Title: Diadenylate cyclase (dacA), Staphylococcus aureus

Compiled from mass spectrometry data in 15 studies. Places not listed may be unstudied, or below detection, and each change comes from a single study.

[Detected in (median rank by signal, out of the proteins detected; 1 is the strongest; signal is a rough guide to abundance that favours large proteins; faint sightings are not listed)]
cultured cells: no. 710 of 1500 (12 studies, middle half 600 to 920)

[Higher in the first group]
Staphylococcus aureus USA300 JE2 transposon mutants grown overnight in Todd Hewitt broth | Stk1 (pknB) disruption vs control sdrE disruption | 1.9x (n=4)
ciprofloxacin-resistant Staphylococcus aureus (strain NCTC 8325 background) | A549 cell infection environment vs TSB medium | 1.7x (n=3)
ciprofloxacin-sensitive Staphylococcus aureus (strain NCTC 8325 background) | A549 cell infection environment vs TSB medium | 3.2x (n=3)
ciprofloxacin-resistant Staphylococcus aureus (strain NCTC 8325 background) vs ciprofloxacin-sensitive Staphylococcus aureus (strain NCTC 8325 background) | ciprofloxacin-resistant vs ciprofloxacin-sensitive strain, both in TSB medium | 2.3x (n=3)
Staphylococcus aureus USA300 JE2 cultures in BHI broth | cefazolin (16 µg/mL) vs untreated | 1.7x (n=3)
Staphylococcus aureus JE2 (MRSA) cultures grown on agar | growth on bovine serum vs growth on BHI | 3.6x (n=5)
Staphylococcus aureus JE2 (MRSA) cultures grown on agar | growth in milk vs growth on BHI | 2.5x (n=5)

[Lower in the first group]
Staphylococcus aureus USA300 JE2 strains grown in Mueller-Hinton broth | monensin-resistant mutant 3 vs susceptible parent strain | 1.4x (n=2)